Title: Elob – Elongin-B, Mus musculus (entries 1 to 220 of 440)

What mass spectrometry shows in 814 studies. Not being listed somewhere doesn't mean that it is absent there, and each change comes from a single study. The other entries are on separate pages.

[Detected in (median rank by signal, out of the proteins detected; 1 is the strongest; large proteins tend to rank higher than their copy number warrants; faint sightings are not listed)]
germinal vesicle oocytes	rank 220 of 3800 (2 studies, 200 to 240)
mini-oocytes	rank 280 of 6000 (1 study)
pancreatic cancer cells	rank 360 of 7100 (1 study)
metaphase II oocytes	rank 190 of 1600 (1 study)
splenic red pulp macrophages	rank 380 of 6400 (1 study)
1-cell embryo	rank 220 of 2000 (2 studies, 180 to 260)
CGR8 cells	rank 380 of 6000 (1 study)
pancreatic cancer organoids	rank 370 of 5100 (1 study)
muscle-tendon junction	rank 320 of 3400 (1 study)
spinal cord neural stem cells	rank 400 of 5400 (1 study)
testis	rank 400 of 5200 (9 studies, middle half 340 to 490)
Pfa1 cells	rank 370 of 4100 (1 study)
round spermatids	rank 450 of 6100 (2 studies, 270 to 640)
2-cell embryo	rank 250 of 1800 (2 studies, 190 to 310)
MII oocytes	rank 420 of 5200 (3 studies, 320 to 680)
neuroblastoma tumor	rank 530 of 8200 (2 studies, 320 to 750)
full-grown oocytes	rank 330 of 3200 (2 studies, 320 to 340)
thymus	rank 530 of 7800 (3 studies, 350 to 1100)
mast cells	rank 480 of 6600 (1 study)
peritoneal macrophages	rank 500 of 6800 (1 study)
gonadal white adipocytes	rank 530 of 7600 (1 study)
midbrain	rank 440 of 5100 (1 study)
muscle stem cells	rank 480 of 5900 (2 studies, 240 to 720)
embryonic cerebral cortex	rank 500 of 6200 (2 studies, 410 to 590)
8-cell embryo	rank 280 of 1900 (4 studies, 170 to 720)
cortical projection neurons	rank 240 of 1400 (1 study)
GT1-7 cells	rank 390 of 3700 (1 study)
left ventricle	rank 450 of 4800 (5 studies, 400 to 720)
neocortex	rank 470 of 5100 (1 study)
late 2-cell embryo	rank 480 of 5200 (2 studies, 320 to 630)
tendon	rank 400 of 3600 (1 study)
calvarial osteoblasts	rank 460 of 4800 (1 study)
lung adenocarcinoma cells	rank 500 of 5500 (1 study)
MPC3 cells	rank 350 of 2500 (1 study)
morula	rank 350 of 2400 (4 studies, 250 to 840)
4-cell embryo	rank 300 of 1700 (4 studies, 180 to 630)
skeletal muscle	rank 420 of 3300 (15 studies, middle half 380 to 660)
right ventricle	rank 510 of 4800 (4 studies, 400 to 630)
blastocyst	rank 490 of 4200 (5 studies, 360 to 1700)
late 1-cell embryo	rank 550 of 5200 (2 studies, 380 to 720)
alveolar macrophages	rank 500 of 4000 (1 study)
peripheral nerve	rank 430 of 2900 (1 study)
spleen T cells	rank 470 of 3300 (1 study)
posterior presomitic mesoderm	rank 700 of 7400 (1 study)
intestine	rank 640 of 6000 (4 studies, 500 to 1500)
bEnd.3 cells	rank 600 of 5300 (2 studies, 440 to 760)
mammary tumor cells	rank 450 of 2800 (2 studies, 440 to 460)
C2C12 myoblasts	rank 350 of 1700 (1 study)
bone marrow	rank 680 of 6200 (3 studies, 570 to 1400)
T-cell blasts	rank 550 of 4100 (1 study)
rectus femoris muscle	rank 450 of 2700 (1 study)
renal proximal tubule cells	rank 390 of 2000 (1 study)
bone marrow pro/pre-B cells	rank 560 of 4200 (1 study)
small intestine	rank 680 of 6000 (2 studies, 610 to 750)
astrocytes	rank 730 of 6800 (2 studies, 680 to 770)
pancreatic epithelial cells	rank 650 of 5400 (1 study)
cancer-associated fibroblasts	rank 660 of 5500 (1 study)
extensor digitorum longus muscle	rank 520 of 3400 (2 studies, 450 to 580)
NIH-3T3 cells	rank 580 of 4300 (9 studies, middle half 410 to 790)
left atrium	rank 660 of 5500 (1 study)
CD4+ T cells	rank 690 of 6100 (9 studies, middle half 540 to 800)
embryo	rank 660 of 5400 (2 studies, 570 to 740)
cytotoxic T cells	rank 720 of 6600 (5 studies, 700 to 1400)
oocytes	rank 400 of 2000 (9 studies, middle half 330 to 440)
somites	rank 780 of 7500 (1 study)
anterior presomitic mesoderm	rank 780 of 7500 (1 study)
small cell lung cancer cells	rank 690 of 5700 (1 study)
C2C12 myotubes	rank 550 of 3700 (4 studies, 120 to 1800)
hematopoietic progenitor cells	rank 760 of 6600 (1 study)
cortical neurons	rank 670 of 5200 (8 studies, middle half 460 to 850)
Hoxb8 progenitor cells	rank 660 of 4800 (1 study)
embryonic stem cells	rank 670 of 4900 (26 studies, middle half 460 to 980)
spermatocytes	rank 800 of 7000 (1 study)
lens	rank 530 of 3100 (2 studies, 320 to 740)
neural retina	rank 760 of 6200 (2 studies, 730 to 800)
Neuro-2a cells	rank 700 of 5200 (4 studies, 550 to 1200)
Hepa 1-6 cells	rank 860 of 7800 (1 study)
skin fibroblasts	rank 710 of 5400 (1 study)
lung fibroblasts	rank 840 of 7100 (1 study)
BV-2 cells	rank 770 of 6000 (5 studies, 410 to 1100)
pericytes	rank 710 of 5000 (1 study)
head	rank 770 of 5800 (1 study)
microglia	rank 770 of 5600 (10 studies, middle half 680 to 860)
peritoneal mast cells	rank 700 of 4700 (1 study)
epididymal white adipose tissue	rank 710 of 4800 (5 studies, 570 to 990)
spleen	rank 850 of 6600 (11 studies, middle half 630 to 970)
ovary	rank 880 of 6900 (2 studies, 560 to 1200)
gonadal adipose tissue	rank 850 of 6400 (1 study)
LM3 cells	rank 800 of 5800 (1 study)
muscle	rank 630 of 3500 (2 studies, 530 to 730)
CD8+ T cells	rank 870 of 6500 (15 studies, middle half 680 to 1200)
subcutaneous white adipose tissue	rank 840 of 6100 (3 studies, 660 to 880)
neural progenitor cells	rank 530 of 2400 (3 studies, 460 to 690)
hippocampal CA pyramidal cell layer	rank 670 of 3800 (1 study)
pelvis	rank 850 of 6100 (1 study)
MEF cells	rank 780 of 5100 (1 study)
blood progenitor cells	rank 1000 of 8300 (1 study)
spermatogonia	rank 850 of 5900 (2 studies, 680 to 1000)
peritoneal exudate cells	rank 760 of 4700 (1 study)
paw skin	rank 920 of 6900 (2 studies, 740 to 1100)
large intestine	rank 950 of 7300 (1 study)
Hoxb8-FL cells	rank 580 of 2600 (1 study)
NCU10K cells	rank 690 of 3600 (1 study)
E0771 cells	rank 890 of 6000 (1 study)
embryonic fibroblasts	rank 800 of 4800 (26 studies, middle half 610 to 1000)
iKras PDAC cells	rank 820 of 5100 (1 study)
macrophages	rank 860 of 5500 (2 studies, 760 to 950)
forearm bone	rank 930 of 6400 (1 study)
adipose tissue	rank 950 of 6500 (1 study)
stomach	rank 1000 of 7700 (3 studies, 1000 to 1200)
marginal zone B cells	rank 820 of 4900 (1 study)
splenic marginal zone B cells	rank 830 of 4900 (1 study)
cardiac outflow tract	rank 940 of 6200 (1 study)
prostate	rank 660 of 3100 (2 studies, 650 to 670)
forebrain	rank 820 of 4700 (2 studies, 690 to 940)
B16-F10 cells	rank 1000 of 7400 (1 study)
activated T cells	rank 570 of 2300 (1 study)
liver sinusoidal endothelial cells	rank 970 of 6500 (1 study)
heart left ventricle	rank 720 of 3500 (6 studies, 580 to 2200)
activated splenocytes	rank 860 of 5000 (1 study)
spinal cord	rank 690 of 3300 (5 studies, 490 to 1700)
oocytes and preimplantation embryos	rank 620 of 2600 (1 study)
lens fiber cells	rank 590 of 2300 (1 study)
cortical cultures (Mus musculus with Human alphaherpesvirus 1)	rank 780 of 4100 (1 study)
BMA3.1A7 cells	rank 910 of 5500 (1 study)
gastrocnemius muscle	rank 640 of 2700 (7 studies, 190 to 1200)
sublingual gland	rank 770 of 3900 (1 study)
MutuDC cells	rank 990 of 6400 (1 study)
dentate gyrus granule cell layer	rank 760 of 3700 (1 study)
fibroblasts	rank 990 of 6400 (2 studies, 630 to 1300)
blood basophils	rank 750 of 3700 (1 study)
tibialis anterior muscle	rank 550 of 2000 (3 studies, 200 to 950)
RIL-175 cells	rank 540 of 1900 (1 study)
cultured microglia	rank 1000 of 7000 (1 study)
tail tendon	rank 610 of 2300 (1 study)
immortalized bone marrow-derived macrophages	rank 840 of 4400 (5 studies, 320 to 1200)
C2C12 cells	rank 990 of 6100 (2 studies, 440 to 1500)
preCFU-E bone marrow progenitors	rank 850 of 4400 (1 study)
soleus muscle	rank 830 of 4200 (7 studies, 440 to 1400)
reticulocytes	rank 570 of 2000 (1 study)
femur	rank 780 of 3700 (2 studies, 770 to 800)
preosteoclasts	rank 960 of 5600 (1 study)
hippocampal neurons	rank 1100 of 7300 (2 studies, 810 to 1400)
quadriceps muscle	rank 720 of 3100 (3 studies, 510 to 1600)
hepatoma cells	rank 1200 of 8600 (1 study)
cortical cultures	rank 670 of 2700 (2 studies, 540 to 810)
bone marrow-derived macrophages (Mus musculus with Mycobacterium avium)	rank 610 of 2100 (1 study)
preMegE bone marrow progenitors	rank 850 of 4200 (1 study)
brain	rank 930 of 5000 (44 studies, middle half 690 to 1200)
AML12 cells	rank 840 of 4100 (3 studies, 590 to 920)
leukemia stem cells	rank 1000 of 6100 (2 studies, 780 to 1300)
sciatic nerve	rank 1100 of 6400 (5 studies, 460 to 1500)
bone marrow neutrophils	rank 840 of 4000 (3 studies, 610 to 1800)
cerebral cortex	rank 910 of 4800 (14 studies, middle half 760 to 1200)
prefrontal cortex	rank 990 of 5600 (4 studies, 580 to 2700)
MH22a cells	rank 1100 of 6300 (1 study)
neural stem cells	rank 850 of 4000 (3 studies, 680 to 880)
spinal cord stem cell cultures	rank 940 of 4900 (1 study)
retina	rank 900 of 4400 (13 studies, middle half 680 to 1000)
Paneth cells	rank 910 of 4600 (1 study)
hypothalamus	rank 850 of 3900 (9 studies, middle half 810 to 1100)
bone marrow-derived macrophages	rank 960 of 5100 (11 studies, middle half 680 to 1200)
pluripotent stem cells	rank 1100 of 7000 (1 study)
glomeruli	rank 1400 of 9700 (1 study)
inhibitory forebrain neurons	rank 850 of 3800 (1 study)
Paneth cells (Mus musculus with Salmonella enterica)	rank 930 of 4600 (1 study)
natural killer cells	rank 930 of 4600 (2 studies, 400 to 1500)
Ba/F3 cells	rank 980 of 4900 (3 studies, 890 to 1300)
γδT17 cells	rank 1100 of 6100 (1 study)
lung	rank 1000 of 5400 (20 studies, middle half 710 to 1600)
RAW264.7 cells (Mus musculus with Streptococcus suis)	rank 740 of 2800 (1 study)
pancreas	rank 1200 of 7400 (2 studies, 990 to 1400)
pancreatic islets	rank 1100 of 5700 (6 studies, 520 to 3800)
cardiomyocytes	rank 880 of 3900 (2 studies, 770 to 990)
circle of Willis	rank 890 of 4000 (1 study)
hippocampus	rank 930 of 4200 (43 studies, middle half 730 to 1100)
heart	rank 870 of 3700 (32 studies, middle half 670 to 1100)
primary neurons	rank 1000 of 5000 (2 studies, 580 to 1500)
skeletal muscle fibers	rank 500 of 1200 (2 studies, 270 to 740)
spinal cord macrophages	rank 1300 of 8400 (1 study)
hippocampal graft (Homo sapiens with Mus musculus)	rank 1300 of 7600 (1 study)
flexor digitorum brevis muscle	rank 590 of 1700 (1 study)
tenocytes	rank 1100 of 6200 (1 study)
3T3-L1 adipocytes	rank 790 of 3000 (1 study)
submandibular gland	rank 910 of 3900 (1 study)
jejunum	rank 1100 of 5400 (3 studies, 640 to 1900)
bone marrow inflammatory monocytes	rank 1200 of 6700 (1 study)
immortalized macrophages	rank 1000 of 4900 (1 study)
colon	rank 850 of 3300 (12 studies, middle half 590 to 1000)
brainstem	rank 1000 of 5000 (2 studies, 710 to 1400)
activated B cells	rank 1300 of 7800 (2 studies, 1100 to 1600)
cortico-hippocampal neurons	rank 930 of 3800 (1 study)
cortex	rank 870 of 3400 (4 studies, 550 to 1000)
lung neutrophils	rank 960 of 4000 (2 studies, 490 to 1400)
pre-B cells	rank 830 of 3000 (2 studies, 730 to 930)
kidney glomerulus	rank 1400 of 8800 (1 study)
fetal liver HSPCs	rank 930 of 3800 (1 study)
RAW264.7 cells	rank 1100 of 4900 (5 studies, 370 to 1800)
retinal progenitor cells	rank 1100 of 4700 (1 study)
nucleus accumbens	rank 660 of 1900 (3 studies, 580 to 790)
synovial fluid	rank 680 of 2000 (1 study)
medial forebrain bundle	rank 590 of 1500 (1 study)
Hoxb8-derived macrophages	rank 1100 of 5100 (2 studies, 660 to 1600)
CT26 cells	rank 710 of 2100 (1 study)
striatum	rank 1100 of 4900 (10 studies, middle half 840 to 1200)
cecum	rank 1000 of 4200 (1 study)
kidney tubules	rank 1200 of 6100 (2 studies, 1100 to 1400)
diaphragm	rank 1200 of 6100 (1 study)
ventral mesencephalon	rank 600 of 1500 (1 study)
back skin	rank 950 of 3600 (1 study)
intestinal organoids	rank 1100 of 4600 (3 studies, 840 to 1200)
kidney	rank 1200 of 5200 (23 studies, middle half 900 to 1400)
triceps brachii muscle	rank 720 of 2000 (1 study)
Hoxb8-derived neutrophils	rank 1000 of 3900 (1 study)
CLU177 cells	rank 1000 of 4100 (1 study)
AML cells	rank 1200 of 5600 (1 study)
frontal cortex	rank 1100 of 4200 (3 studies, 190 to 1600)
brown adipose tissue	rank 1100 of 4500 (10 studies, middle half 640 to 1600)
granulosa cells	rank 920 of 3200 (1 study)
cerebellum	rank 980 of 3600 (11 studies, middle half 750 to 1100)